Title: Sus scrofa T-complex protein 1 subunit zeta (XP_005662075.1)

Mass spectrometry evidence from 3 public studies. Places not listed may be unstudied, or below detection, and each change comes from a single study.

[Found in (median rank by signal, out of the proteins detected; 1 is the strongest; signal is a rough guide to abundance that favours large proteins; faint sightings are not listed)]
muscle satellite cells: no. 320 of 2700 (1 study)
skeletal muscle (thigh): no. 360 of 1700 (1 study)
skeletal muscle: no. 380 of 1800 (2 studies, 360 to 390)
skeletal muscle (upper arm): no. 390 of 1600 (1 study)
biceps femoris muscle: no. 340 of 910 (1 study)
triceps brachii muscle: no. 380 of 950 (1 study)
heart: no. 480 of 1300 (2 studies, 380 to 580)

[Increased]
DMD exon 52 deletion vs wild type, 4 months old [skeletal muscle of domestic pigs]: 1.8x (n=4)